Bos taurus Aminoacyl tRNA synthase complex-interacting multifunctional protein 2 (AIMP2) [Q0II26]

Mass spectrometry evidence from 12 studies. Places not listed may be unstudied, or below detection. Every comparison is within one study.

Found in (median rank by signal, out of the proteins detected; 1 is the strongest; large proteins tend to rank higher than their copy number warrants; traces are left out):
  granulosa cells; no. 610 of 4100 (1 study)
  rumen epithelium; no. 810 of 3000 (1 study)
  myoblasts; no. 1100 of 4800 (1 study)
  MDBK cells; no. 980 of 3100 (1 study)
  MDBK cells (Bos taurus with Caprine alphaherpesvirus 1); no. 1000 of 3100 (1 study)
  submandibular gland; no. 1100 of 3100 (1 study)
  soft palate epithelial cells (Bos taurus with Foot-and-mouth disease virus); no. 1100 of 2400 (1 study)
  anterior pituitary; no. 1600 of 3800 (1 study)
  testis; no. 1800 of 4400 (1 study)
  cumulus cells; no. 1500 of 2100 (1 study)
  kidney; no. 2600 of 5200 (1 study)

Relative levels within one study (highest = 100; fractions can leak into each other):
  ovarian medulla decellularized extracellular matrix 100, oviduct decellularized extracellular matrix 69, endometrium decellularized extracellular matrix 69, ovarian cortex decellularized extracellular matrix 43

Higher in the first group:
  heat inactivation after EV depletion vs heat inactivation before EV depletion, in small extracellular vesicles isolated by ultracentrifugation from foetal bovine serum: 2-fold (n=3)

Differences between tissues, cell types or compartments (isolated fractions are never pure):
  ovarian cortex vs ovarian medulla, in Bos taurus decellularized extracellular matrix: 1.8-fold lower (n=10)